OEP64 Outer envelope protein 64, chloroplastic in Arabidopsis thaliana

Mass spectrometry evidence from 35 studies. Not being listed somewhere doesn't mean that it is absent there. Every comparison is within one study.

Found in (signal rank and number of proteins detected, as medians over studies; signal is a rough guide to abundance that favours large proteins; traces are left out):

  cell suspension culture — rank 1400 of 4800 (1 study)
  seedling — rank 1800 of 4000 (13 studies, middle half 1400 to 2100)
  leaf epidermis (Arabidopsis thaliana with Fusarium graminearum) — rank 1700 of 3600 (1 study)
  leaf — rank 1700 of 3100 (5 studies, 1400 to 2600)
  seed — rank 2800 of 7800 (1 study)
  whole plant — rank 2200 of 4600 (5 studies, 1900 to 4500)
  mature pollen — rank 2000 of 3700 (1 study)
  leaf epidermis — rank 2100 of 3700 (1 study)
  shoot — rank 2600 of 5200 (4 studies, 1400 to 2900)
  root — rank 3800 of 7100 (4 studies, 3100 to 5300)

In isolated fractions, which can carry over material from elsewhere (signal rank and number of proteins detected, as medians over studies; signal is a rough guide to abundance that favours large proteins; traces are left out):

  chloroplasts — rank 1100 of 3700 (1 study)
  root, plasma membrane — rank 1300 of 4800 (1 study)
  seed, polysomes — rank 1400 of 5300 (1 study)

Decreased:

  Cvi-0 vs Col-0, imbibed seeds, polysomal fraction [seeds of Arabidopsis thaliana accession Cvi-0 vs seeds of Arabidopsis thaliana accession Col-0]: 2× (n=3)
  carbon starvation vs control with carbon [Arabidopsis thaliana Col-0 plants]: 2.9× (n=4)
  nitrogen starvation vs control with nitrogen [Arabidopsis thaliana Col-0 plants]: 1.7× (n=4)
  carbon starvation vs control with carbon, in atg5 knockout [Arabidopsis thaliana plants]: 2.4× (n=4)
  carbon starvation vs control with carbon, in atg7 knockout [Arabidopsis thaliana plants]: 7.8× (n=4); this study has 3 more such comparisons

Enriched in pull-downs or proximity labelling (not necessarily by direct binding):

  Tic22-TurboID vs no TurboID, Col-0, normal light [streptavidin pull-downs of biotinylated proteins from leaves of Arabidopsis thaliana plants]: 3.7× (n=3)

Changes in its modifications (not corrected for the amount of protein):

  K284 ubiquitination (K-ε-GG) (Q9LVH5): dexamethasone (10 µM, 6 h, VND7 induction) vs mock, in VND7-VP16-GR line [10-day-old Arabidopsis thaliana seedlings]: 1.5× lower (n=4)